Title: Transcription factor Pur-alpha 1 (VIT_06s0004g00040) in Vitis vinifera [F6GUS0]

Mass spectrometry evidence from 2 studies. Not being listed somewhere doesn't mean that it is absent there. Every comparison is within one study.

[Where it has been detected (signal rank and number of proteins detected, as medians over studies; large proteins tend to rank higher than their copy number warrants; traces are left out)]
  leaf petiole; #340 of 3900 (1 study)
  leaf petiole (Vitis vinifera with Grapevine red blotch virus); #410 of 4000 (1 study)
  berry mesocarp; #350 of 1400 (1 study)
  young leaf (Vitis vinifera with Grapevine red blotch virus); #1300 of 2400 (1 study)
  leaf (Vitis vinifera with Grapevine red blotch virus); #1600 of 3000 (1 study)
  young leaf; #1400 of 2400 (1 study)
  leaf; #1600 of 2900 (1 study)

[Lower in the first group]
  veraison vs pre-veraison, in berry mesocarp of Niagara Rosada grapevine: 3.7-fold (n=3)
  post-veraison vs pre-veraison, in berry mesocarp of Niagara Rosada grapevine: 5.2-fold (n=3)